Title: Danio rerio 4-aminobutyrate aminotransferase, mitochondrial (abat)

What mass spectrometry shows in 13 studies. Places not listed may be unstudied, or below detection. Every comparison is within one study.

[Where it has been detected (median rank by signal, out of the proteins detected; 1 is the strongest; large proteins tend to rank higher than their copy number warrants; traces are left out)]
gastrointestinal tract [#140 of 1700 (1 study)]
liver [#270 of 3000 (2 studies, 170 to 360)]
gut [#130 of 480 (1 study)]
sperm [#560 of 4700 (1 study)]
tectum and habenula [#220 of 720 (1 study)]
embryo [#700 of 3800 (1 study)]
eye [#1000 of 2700 (1 study)]
atrium [#1500 of 5300 (1 study)]
testis [#740 of 1100 (1 study)]
ventricle [#2000 of 5000 (1 study)]
larval trunk [#2500 of 5700 (1 study)]
PAC2 cells [#3000 of 6400 (1 study)]

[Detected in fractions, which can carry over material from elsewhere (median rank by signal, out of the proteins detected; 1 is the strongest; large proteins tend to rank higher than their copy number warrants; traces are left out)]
retina photoreceptors, outer segments [#160 of 1000 (1 study)]
brain, myelin [#120 of 480 (1 study)]

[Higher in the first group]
whole eyes of adult zebrafish; bbs1 knockout vs wild type: 2.7-fold (n=4)
deyolked whole zebrafish larvae; eif2b3 knockout vs wild type: 1.9-fold (n=3)
zebrafish PAC2 embryonic cell line cultured cells; day 14 (stationary phase) vs day 8 (exponential phase): 2-fold (n=4)
zebrafish PAC2 embryonic cell line cultured cells; day 28 (late stationary phase) vs day 4 (early exponential phase): 2.4-fold (n=3)
zebrafish PAC2 embryonic cell line cultured cells; day 18 (early stationary phase) vs day 7 (mid-exponential phase): 2.3-fold (n=3)